## speB Agmatinase, Escherichia coli [P60651]

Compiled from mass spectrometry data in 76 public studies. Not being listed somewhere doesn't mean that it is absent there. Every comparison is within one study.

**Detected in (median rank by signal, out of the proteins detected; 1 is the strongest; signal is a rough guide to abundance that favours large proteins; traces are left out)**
  cultured cells (Escherichia coli with Escherichia phage hildybeyeler)  #340 of 2400 (1 study)
  biofilm  #390 of 2100 (2 studies, 270 to 510)
  cultured cells (Escherichia coli with Escherichia virus T7)  #460 of 2700 (1 study)
  adhered cells  #320 of 1000 (1 study)
  cultured cells  #460 of 1700 (66 studies, middle half 370 to 620)
  cultured cells (Escherichia coli with Eggerthella lenta)  #470 of 1300 (1 study)
  cultured cells (Escherichia coli with Piromyces finnis)  #620 of 1600 (1 study)
  SNU-C5 cells (Homo sapiens with Escherichia coli)  #4600 of 9100 (1 study)

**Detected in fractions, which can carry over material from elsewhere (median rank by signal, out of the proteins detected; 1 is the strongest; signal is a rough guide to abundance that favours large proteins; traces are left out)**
  cultured cells, soluble high molecular weight fraction  #230 of 1800 (1 study)
  cultured cells, 50S ribosomal subunits  #140 of 560 (1 study)
  cultured cells, OOPS interphase  #280 of 1100 (1 study)
  cultured cells, soluble fraction  #440 of 2100 (1 study)
  cultured cells, 20S particles  #340 of 1100 (1 study)

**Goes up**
  Escherichia coli K-12 cells; editing-deficient IleRS vs wild-type IleRS, both with clpB deletion and valine added: 1.8× (n=4)
  Escherichia coli K-12 cells; editing-deficient IleRS vs wild-type IleRS, both with clpB deletion and norvaline added: 2.2× (n=4)
  Escherichia coli K-12 cells; valine added vs no addition, editing-deficient IleRS with clpB deletion: 2× (n=4)
  Escherichia coli K-12 cells; norvaline added vs no addition, editing-deficient IleRS with clpB deletion: 1.7× (n=4)
  Escherichia coli K-12 cells; valine added vs no addition, editing-deficient IleRS: 1.7× (n=4)
  Escherichia coli W3110 Δrha cells carrying a rhamnose-inducible expression vector, grown in LB; periplasmic hGH production (DsbA signal peptide) vs empty vector: 2× (n=3)
  Escherichia coli W3110 Δrha cells carrying a rhamnose-inducible expression vector, grown in LB; periplasmic hGH production (Hbp signal peptide) vs empty vector: 2.1× (n=3)
  Escherichia coli W3110 Δrha cells carrying a rhamnose-inducible expression vector, grown in LB; periplasmic hGH production (OmpA signal peptide) vs empty vector: 2.1× (n=3)
  Escherichia coli W3110 Δrha cells carrying a rhamnose-inducible expression vector, grown in LB; periplasmic hGH production (PhoA signal peptide) vs empty vector: 1.7× (n=3)
  Escherichia coli MG1655 cultures grown to mid-log phase; rpoB H526Y mutant vs wild type: 2.1× (n=3)
  Escherichia coli K-12 MG1655 cells grown in Gutnick minimal medium and nitrogen-starved for 24 h; sdsR deletion vs wild type: 1.4× (n=3)
  Escherichia coli K-12 MG1655 cultures; 5x rnpA49 amplification vs rnpA49 parent, both at 40 C: 1.8× (n=2)
  Escherichia coli BW25113 cells grown in M9 minimal medium; glucose plus L-arginine vs glucose only, wild type: 1.6× (n=3)
  Escherichia coli BW25113 cells grown in M9 minimal medium; glucose plus casamino acids vs glucose only, wild type: 2× (n=3)
  Escherichia coli cells grown in M9 minimal medium; glucose plus casamino acids vs glucose only, strain LY177: 2.1× (n=3)
  human SNU-C5 colorectal cancer cells; EPEC-0 infection (2 h) vs uninfected: 8.3× (n=2)
  human SNU-C5 colorectal cancer cells; EPEC-1 infection (2 h) vs uninfected: 40× (n=2)
  human SNU-C5 colorectal cancer cells; EPEC-2 infection (2 h) vs uninfected: 32× (n=2)
  human SNU-C5 colorectal cancer cells; EPEC-1 TirAA infection (2 h) vs uninfected: 47× (n=2)

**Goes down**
  Escherichia coli K-12 cells growing in LB; 90 min outgrowth vs stationary phase (0 min): 2.9× (n=2)
  Escherichia coli K-12 MG1655 cells grown in Gutnick minimal medium and nitrogen-starved for 24 h; hfq deletion vs wild type: 1.3× (n=3)
  Escherichia coli BW25113 cells grown anaerobically in LB with nitrate; 2,2'-dipyridyl (iron chelation) vs no chelator, in tusA deletion: 3.3× (n=3)